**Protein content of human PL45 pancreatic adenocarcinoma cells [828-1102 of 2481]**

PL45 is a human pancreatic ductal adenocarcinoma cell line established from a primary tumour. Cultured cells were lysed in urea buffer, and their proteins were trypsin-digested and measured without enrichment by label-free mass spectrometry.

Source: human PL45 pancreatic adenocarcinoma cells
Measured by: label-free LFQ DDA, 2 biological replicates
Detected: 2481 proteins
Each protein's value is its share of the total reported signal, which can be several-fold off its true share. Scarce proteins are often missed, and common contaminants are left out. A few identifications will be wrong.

Rank	Gene	Name	Abundance (%)	Seen in
828	HARS1	Histidine--tRNA ligase, cytoplasmic	0.015	2/2
829	ATP5PF	ATP synthase peripheral stalk subunit F6, mitochondrial	0.015	2/2
830	CSNK2B	Casein kinase II subunit beta	0.015	2/2
831	EPHA2	Ephrin type-A receptor 2	0.015	2/2
832	TSN	Translin	0.015	2/2
833	SNCG	Gamma-synuclein	0.015	2/2
834	LAD1	Ladinin-1	0.015	2/2
835	TARDBP	TAR DNA-binding protein 43	0.015	2/2
836	GRHPR	Glyoxylate reductase/hydroxypyruvate reductase	0.015	2/2
837	ADH5	Alcohol dehydrogenase class-3	0.015	2/2
838	CKAP4	Cytoskeleton-associated protein 4	0.015	2/2
839	UGGT1	UDP-glucose:glycoprotein glucosyltransferase 1	0.015	2/2
840	DDX46	Probable ATP-dependent RNA helicase DDX46	0.015	2/2
841	CYB5R3	NADH-cytochrome b5 reductase 3	0.015	2/2
842	CNN3	Calponin-3	0.015	2/2
843	PSMB3	Proteasome subunit beta type-3	0.015	2/2
844	TUBA4A	Tubulin alpha-4A chain	0.015	2/2
845	SEPTIN11	Septin-11	0.015	2/2
846	KHDRBS1	KH domain-containing, RNA-binding, signal transduction-associated protein 1	0.014	2/2
847	RBM39	RNA-binding protein 39	0.014	2/2
848	USO1	General vesicular transport factor p115	0.014	2/2
849	GNAI2	Guanine nucleotide-binding protein G(i) subunit alpha-2	0.014	2/2
850	SF1	Splicing factor 1	0.014	2/2
851	NOP58	Nucleolar protein 58	0.014	2/2
852	GSTK1	Glutathione S-transferase kappa 1	0.014	2/2
853	CTNNB1	Catenin beta-1	0.014	2/2
854	TM9SF3	Transmembrane 9 superfamily member 3	0.014	2/2
855	AP2A1	AP-2 complex subunit alpha-1	0.014	2/2
856	NCEH1	Neutral cholesterol ester hydrolase 1	0.014	2/2
857	TCOF1	Treacle protein	0.014	2/2
858	SF3A3	Splicing factor 3A subunit 3	0.014	2/2
859	PSMB4	Proteasome subunit beta type-4	0.014	2/2
860	MARCKS	Myristoylated alanine-rich C-kinase substrate	0.014	2/2
861	CARHSP1	Calcium-regulated heat-stable protein 1	0.014	2/2
862	RBM25	RNA-binding protein 25	0.014	2/2
863	CTBP1	C-terminal-binding protein 1	0.014	2/2
864	CLTB	Clathrin light chain B	0.014	2/2
865	PABPC4	Polyadenylate-binding protein 4	0.014	2/2
866	LPP	Lipoma-preferred partner	0.014	2/2
867	UBE2M	NEDD8-conjugating enzyme Ubc12	0.014	2/2
868	BCAP31	B-cell receptor-associated protein 31	0.014	2/2
869	CYFIP1	Cytoplasmic FMR1-interacting protein 1	0.014	2/2
870	DNM2	Dynamin-2	0.014	2/2
871	NAP1L4	Nucleosome assembly protein 1-like 4	0.014	2/2
872	GNB2	Guanine nucleotide-binding protein G(I)/G(S)/G(T) subunit beta-2	0.014	2/2
873	ATP5PB	ATP synthase peripheral stalk subunit b, mitochondrial	0.014	2/2
874	SPATS2L	SPATS2-like protein	0.014	2/2
875	EDF1	Endothelial differentiation-related factor 1	0.014	2/2
876	MAGOH	Protein mago nashi homolog	0.014	2/2
877	AK1	Adenylate kinase isoenzyme 1	0.014	2/2
878	STAT3	Signal transducer and activator of transcription 3	0.014	2/2
879	EPHX1	Epoxide hydrolase 1	0.014	2/2
880	LMAN1	Protein ERGIC-53	0.014	2/2
881	SMC2	Structural maintenance of chromosomes protein 2	0.014	2/2
882	DKC1	H/ACA ribonucleoprotein complex subunit DKC1	0.014	2/2
883	PTPN1	Tyrosine-protein phosphatase non-receptor type 1	0.014	2/2
884	PICALM	Phosphatidylinositol-binding clathrin assembly protein	0.014	2/2
885	PDAP1	28 kDa heat- and acid-stable phosphoprotein	0.013	2/2
886	PNPT1	Polyribonucleotide nucleotidyltransferase 1, mitochondrial	0.013	2/2
887	SEC22B	Vesicle-trafficking protein SEC22b	0.013	2/2
888	SUCLG1	Succinate--CoA ligase [ADP/GDP-forming] subunit alpha, mitochondrial	0.013	2/2
889	ARHGDIB	Rho GDP-dissociation inhibitor 2	0.013	1/2
890	SNRPF	Small nuclear ribonucleoprotein F	0.013	1/2
891	CNPY2	Protein canopy homolog 2	0.013	2/2
892	IGF2BP2	Insulin-like growth factor 2 mRNA-binding protein 2	0.013	2/2
893	TAF15	TATA-binding protein-associated factor 2N	0.013	2/2
894	SAFB	Scaffold attachment factor B1	0.013	2/2
895	EHD4	EH domain-containing protein 4	0.013	2/2
896	NAPRT	Nicotinate phosphoribosyltransferase	0.013	2/2
897	PPIF	Peptidyl-prolyl cis-trans isomerase F, mitochondrial	0.013	2/2
898	NPC2	NPC intracellular cholesterol transporter 2	0.013	2/2
899	ESD	S-formylglutathione hydrolase	0.013	2/2
900	PLXNB2	Plexin-B2	0.013	2/2
901	AP1G1	AP-1 complex subunit gamma-1	0.013	2/2
902	DDX42	ATP-dependent RNA helicase DDX42	0.013	2/2
903	UBA2	SUMO-activating enzyme subunit 2	0.013	2/2
904	CNP	2',3'-cyclic-nucleotide 3'-phosphodiesterase	0.013	2/2
905	SH3BGRL3	SH3 domain-binding glutamic acid-rich-like protein 3	0.013	2/2
906	SKP1	S-phase kinase-associated protein 1	0.013	2/2
907	IDH3A	Isocitrate dehydrogenase [NAD] subunit alpha, mitochondrial	0.013	2/2
908	DAZAP1	DAZ-associated protein 1	0.013	2/2
909	SEC13	Protein SEC13 homolog	0.013	2/2
910	RHOG	Rho-related GTP-binding protein RhoG	0.013	2/2
911	REXO2	Oligoribonuclease, mitochondrial	0.012	2/2
912	GLOD4	Glyoxalase domain-containing protein 4	0.012	2/2
913	CD74	HLA class II histocompatibility antigen gamma chain	0.012	2/2
914	TBL1XR1	F-box-like/WD repeat-containing protein TBL1XR1	0.012	2/2
915	EIF1AX/EIF1AY	Eukaryotic translation initiation factor 1A, X-chromosomal	0.012	2/2
916	BZW2	eIF5-mimic protein 1	0.012	2/2
917	ACTL6A	Actin-like protein 6A	0.012	2/2
918	BAG6	Large proline-rich protein BAG6	0.012	2/2
919	PAFAH1B2	Platelet-activating factor acetylhydrolase IB subunit alpha2	0.012	2/2
920	PSMB6	Proteasome subunit beta type-6	0.012	2/2
921	IFIT1	Antiviral innate immune response effector IFIT1	0.012	2/2
922	LETM1	Mitochondrial proton/calcium exchanger protein	0.012	2/2
923	HDAC1	Histone deacetylase 1	0.012	2/2
924	VBP1	Prefoldin subunit 3	0.012	2/2
925	CROCC	Rootletin	0.012	1/2
926	PML	Protein PML	0.012	2/2
927	RBM3	RNA-binding protein 3	0.012	2/2
928	IFIT2	Interferon-induced protein with tetratricopeptide repeats 2	0.012	2/2
929	CGN	Cingulin	0.012	2/2
930	SRPK1	SRSF protein kinase 1	0.012	1/2
931	DBN1	Drebrin	0.012	2/2
932	FBLN1	Fibulin-1	0.012	2/2
933	POP1	Ribonucleases P/MRP protein subunit POP1	0.012	1/2
934	COASY	Bifunctional coenzyme A synthase	0.012	2/2
935	UBE2D2	Ubiquitin-conjugating enzyme E2 D2	0.012	2/2
936	DNM1L	Dynamin-1-like protein	0.012	2/2
937	RRM1	Ribonucleoside-diphosphate reductase large subunit	0.012	2/2
938	CHMP4B	Charged multivesicular body protein 4b	0.012	2/2
939	LYPLA1	Acyl-protein thioesterase 1	0.012	2/2
940	TCEA1	Transcription elongation factor A protein 1	0.012	2/2
941	CNOT1	CCR4-NOT transcription complex subunit 1	0.012	2/2
942	NUDT5	ADP-sugar pyrophosphatase	0.012	2/2
943	PPAT	Amidophosphoribosyltransferase	0.012	2/2
944	MYDGF	Myeloid-derived growth factor	0.012	2/2
945	ARF6	ADP-ribosylation factor 6	0.012	2/2
946	SGTA	Small glutamine-rich tetratricopeptide repeat-containing protein alpha	0.012	2/2
947	ALCAM	CD166 antigen	0.012	2/2
948	PSMD8	26S proteasome non-ATPase regulatory subunit 8	0.012	2/2
949	VPS4B	Vacuolar protein sorting-associated protein 4B	0.012	2/2
950	NIT2	Omega-amidase NIT2	0.012	2/2
951	GET3	ATPase GET3	0.012	2/2
952	THOP1	Thimet oligopeptidase	0.012	2/2
953	RBM4	RNA-binding protein 4	0.012	2/2
954	PNPO	Pyridoxine-5'-phosphate oxidase	0.012	2/2
955	OSBP	Oxysterol-binding protein 1	0.012	2/2
956	ITGA6	Integrin alpha-6	0.012	2/2
957	TECR	Very-long-chain enoyl-CoA reductase	0.012	2/2
958	NCBP1	Nuclear cap-binding protein subunit 1	0.012	2/2
959	MYO6	Unconventional myosin-VI	0.012	2/2
960	GNPNAT1	Glucosamine 6-phosphate N-acetyltransferase	0.012	2/2
961	SAE1	SUMO-activating enzyme subunit 1	0.012	2/2
962	SH3KBP1	SH3 domain-containing kinase-binding protein 1	0.012	2/2
963	NOP56	Nucleolar protein 56	0.012	2/2
964	NUDCD1	NudC domain-containing protein 1	0.012	2/2
965	STAU1	Double-stranded RNA-binding protein Staufen homolog 1	0.012	2/2
966	PGM2	Phosphopentomutase	0.012	2/2
967	CHCHD3	MICOS complex subunit MIC19	0.011	2/2
968	PSPC1	Paraspeckle component 1	0.011	2/2
969	LAMP1	Lysosome-associated membrane glycoprotein 1	0.011	1/2
970	GDI1	Rab GDP dissociation inhibitor alpha	0.011	2/2
971	DCTN1	Dynactin subunit 1	0.011	2/2
972	PKP3	Plakophilin-3	0.011	2/2
973	TWF1	Twinfilin-1	0.011	2/2
974	DNPEP	Aspartyl aminopeptidase	0.011	2/2
975	OGDH	2-oxoglutarate dehydrogenase complex component E1	0.011	2/2
976	BTF3	Transcription factor BTF3	0.011	1/2
977	DNAJA2	DnaJ homolog subfamily A member 2	0.011	2/2
978	PCNP	PEST proteolytic signal-containing nuclear protein	0.011	2/2
979	EWSR1	RNA-binding protein EWS	0.011	2/2
980	GPD2	Glycerol-3-phosphate dehydrogenase, mitochondrial	0.011	2/2
981	RAB10	Ras-related protein Rab-10	0.011	2/2
982	EPB41L2	Band 4.1-like protein 2	0.011	2/2
983	TXNL1	Thioredoxin-like protein 1	0.011	2/2
984	NUP50	Nuclear pore complex protein Nup50	0.011	2/2
985	SDCBP	Syntenin-1	0.011	2/2
986	SERPINB9	Serpin B9	0.011	2/2
987	CCN1	CCN family member 1	0.011	2/2
988	DLAT	Dihydrolipoyllysine-residue acetyltransferase component of pyruvate dehydrogenase complex, mitochondrial	0.011	2/2
989	NLN	Neurolysin, mitochondrial	0.011	2/2
990	DBNL	Drebrin-like protein	0.011	2/2
991	EML4	Echinoderm microtubule-associated protein-like 4	0.011	2/2
992	SRP72	Signal recognition particle subunit SRP72	0.011	2/2
993	TIAL1	Nucleolysin TIAR	0.011	2/2
994	UQCRB	Cytochrome b-c1 complex subunit 7	0.011	2/2
995	NRDC	Nardilysin	0.011	2/2
996	TXNDC17	Thioredoxin domain-containing protein 17	0.011	2/2
997	GFUS	GDP-L-fucose synthase	0.011	2/2
998	GGCT	Gamma-glutamylcyclotransferase	0.011	1/2
999	TTN	Titin	0.011	1/2
1000	ZNF185	Zinc finger protein 185	0.011	2/2
1001	GRN	Progranulin	0.011	2/2
1002	COX6B1	Cytochrome c oxidase subunit 6B1	0.011	2/2
1003	KPNA4	Importin subunit alpha-3	0.011	2/2
1004	IPO9	Importin-9	0.011	2/2
1005	MAPK1	Mitogen-activated protein kinase 1	0.011	2/2
1006	FAF2	FAS-associated factor 2	0.011	2/2
1007	STK24	Serine/threonine-protein kinase 24	0.011	2/2
1008	NUCB1	Nucleobindin-1	0.011	2/2
1009	DDX18	ATP-dependent RNA helicase DDX18	0.011	2/2
1010	CCDC6	Coiled-coil domain-containing protein 6	0.011	2/2
1011	EEA1	Early endosome antigen 1	0.011	2/2
1012	SRRT	Serrate RNA effector molecule homolog	0.011	2/2
1013	UMPS	Uridine 5'-monophosphate synthase	0.01	2/2
1014	APEH	Acylamino-acid-releasing enzyme	0.01	2/2
1015	SNX1	Sorting nexin-1	0.01	2/2
1016	CHD4	Chromodomain-helicase-DNA-binding protein 4	0.01	2/2
1017	CSDE1	Cold shock domain-containing protein E1	0.01	2/2
1018	AIP	AH receptor-interacting protein	0.01	2/2
1019	AGPS	Alkyldihydroxyacetonephosphate synthase, peroxisomal	0.01	2/2
1020	STT3A	Dolichyl-diphosphooligosaccharide--protein glycosyltransferase subunit STT3A	0.01	2/2
1021	MCTS1	Malignant T-cell-amplified sequence 1	0.01	2/2
1022	PSMA2	Proteasome subunit alpha type-2	0.01	2/2
1023	GSN	Gelsolin	0.01	2/2
1024	SRP68	Signal recognition particle subunit SRP68	0.01	2/2
1025	NUP155	Nuclear pore complex protein Nup155	0.01	2/2
1026	RAD50	DNA repair protein RAD50	0.01	2/2
1027	PFDN1	Prefoldin subunit 1	0.01	2/2
1028	NT5E	5'-nucleotidase	0.01	2/2
1029	H1-5	Histone H1.5	0.01	2/2
1030	ATP6V1A	V-type proton ATPase catalytic subunit A	0.01	2/2
1031	CTPS1	CTP synthase 1	0.01	2/2
1032	UBR4	E3 ubiquitin-protein ligase UBR4	0.0099	2/2
1033	ADSS2	Adenylosuccinate synthetase isozyme 2	0.0099	2/2
1034	ABHD14B	Putative protein-lysine deacylase ABHD14B	0.0099	2/2
1035	PSMD7	26S proteasome non-ATPase regulatory subunit 7	0.0099	2/2
1036	PPA2	Inorganic pyrophosphatase 2, mitochondrial	0.0099	2/2
1037	LIN7C	Protein lin-7 homolog C	0.0099	2/2
1038	DNAJC7	DnaJ homolog subfamily C member 7	0.0098	2/2
1039	CPSF6	Cleavage and polyadenylation specificity factor subunit 6	0.0098	2/2
1040	CAB39	Calcium-binding protein 39	0.0098	2/2
1041	TOMM22	Mitochondrial import receptor subunit TOM22 homolog	0.0098	2/2
1042	GFM1	Elongation factor G, mitochondrial	0.0098	2/2
1043	VASP	Vasodilator-stimulated phosphoprotein	0.0097	2/2
1044	AK3	GTP:AMP phosphotransferase AK3, mitochondrial	0.0097	2/2
1045	HPCAL1	Hippocalcin-like protein 1	0.0097	2/2
1046	EVPL	Envoplakin	0.0097	2/2
1047	PAFAH1B1	Platelet-activating factor acetylhydrolase IB subunit beta	0.0096	2/2
1048	UBA6	Ubiquitin-like modifier-activating enzyme 6	0.0096	2/2
1049	S100A14	Protein S100-A14	0.0096	2/2
1050	SBDS	Ribosome maturation protein SBDS	0.0096	2/2
1051	VAPB	Vesicle-associated membrane protein-associated protein B/C	0.0096	2/2
1052	NUP153	Nuclear pore complex protein Nup153	0.0096	2/2
1053	LRRC47	Leucine-rich repeat-containing protein 47	0.0096	2/2
1054	NAA15	N-alpha-acetyltransferase 15, NatA auxiliary subunit	0.0096	2/2
1055	DCTPP1	dCTP pyrophosphatase 1	0.0096	2/2
1056	PSMB5	Proteasome subunit beta type-5	0.0095	2/2
1057	METAP1	Methionine aminopeptidase 1	0.0095	2/2
1058	ATP1B1	Sodium/potassium-transporting ATPase subunit beta-1	0.0095	2/2
1059	ACAT2	Acetyl-CoA acetyltransferase, cytosolic	0.0095	1/2
1060	STOML2	Stomatin-like protein 2, mitochondrial	0.0095	2/2
1061	TRA2B	Transformer-2 protein homolog beta	0.0095	2/2
1062	SPINT1	Kunitz-type protease inhibitor 1	0.0095	2/2
1063	DCTD	Deoxycytidylate deaminase	0.0094	2/2
1064	RFC2	Replication factor C subunit 2	0.0094	2/2
1065	PDHA1	Pyruvate dehydrogenase E1 component subunit alpha, somatic form, mitochondrial	0.0094	2/2
1066	TMEM33	Transmembrane protein 33	0.0094	2/2
1067	MUC1	Mucin-1	0.0093	2/2
1068	FLII	Protein flightless-1 homolog	0.0093	2/2
1069	RECQL	ATP-dependent DNA helicase Q1	0.0092	2/2
1070	BCCIP	BRCA2 and CDKN1A-interacting protein	0.0092	2/2
1071	DDX27	Probable ATP-dependent RNA helicase DDX27	0.0092	2/2
1072	DDX39A	ATP-dependent RNA helicase DDX39A	0.0092	2/2
1073	MELTF	Melanotransferrin	0.0092	2/2
1074	PCMT1	Protein-L-isoaspartate(D-aspartate) O-methyltransferase	0.0092	2/2
1075	RALB	Ras-related protein Ral-B	0.0092	2/2
1076	NMES1	Normal mucosa of esophagus-specific gene 1 protein	0.0091	1/2
1077	PTPN11	Tyrosine-protein phosphatase non-receptor type 11	0.0091	2/2
1078	SEC24C	Protein transport protein Sec24C	0.0091	2/2
1079	AKR1A1	Aldo-keto reductase family 1 member A1	0.009	2/2
1080	PPP1R7	Protein phosphatase 1 regulatory subunit 7	0.009	2/2
1081	SPR	Sepiapterin reductase	0.009	2/2
1082	YBX3	Y-box-binding protein 3	0.009	2/2
1083	SNX6	Sorting nexin-6	0.009	2/2
1084	DDT/DDTL	D-dopachrome decarboxylase	0.009	2/2
1085	SMU1	WD40 repeat-containing protein SMU1	0.0089	2/2
1086	RBBP4	Histone-binding protein RBBP4	0.0089	1/2
1087	ACIN1	Apoptotic chromatin condensation inducer in the nucleus	0.0089	2/2
1088	TUBB6	Tubulin beta-6 chain	0.0089	2/2
1089	SPTLC2	Serine palmitoyltransferase 2	0.0089	2/2
1090	MRE11	Double-strand break repair protein MRE11	0.0089	2/2
1091	SDHB	Succinate dehydrogenase [ubiquinone] iron-sulfur subunit, mitochondrial	0.0089	2/2
1092	PHPT1	14 kDa phosphohistidine phosphatase	0.0089	2/2
1093	ARPC5	Actin-related protein 2/3 complex subunit 5	0.0088	1/2
1094	DNAJC9	DnaJ homolog subfamily C member 9	0.0088	2/2
1095	TOMM40	Mitochondrial import receptor subunit TOM40 homolog	0.0088	2/2
1096	SARG	Specifically androgen-regulated gene protein	0.0088	2/2
1097	UQCRFS1/UQCRFS1P1	Cytochrome b-c1 complex subunit Rieske, mitochondrial	0.0088	2/2
1098	ADAM10	Disintegrin and metalloproteinase domain-containing protein 10	0.0088	2/2
1099	MANF	Mesencephalic astrocyte-derived neurotrophic factor	0.0087	2/2
1100	POFUT1	GDP-fucose protein O-fucosyltransferase 1	0.0087	2/2
1101	COPE	Coatomer subunit epsilon	0.0087	2/2
1102	LACTB2	Endoribonuclease LACTB2	0.0087	2/2